APZ42_011459 Mitochondrial thioredoxin in Daphnia magna [A0A0P6DDW7]

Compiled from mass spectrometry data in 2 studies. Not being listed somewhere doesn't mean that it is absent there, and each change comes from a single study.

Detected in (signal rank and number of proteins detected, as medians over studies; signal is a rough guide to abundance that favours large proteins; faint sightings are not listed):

- whole organism  #920 of 2300 (1 study)
- whole body  #1300 of 4400 (1 study)
- gut  #1500 of 5000 (1 study)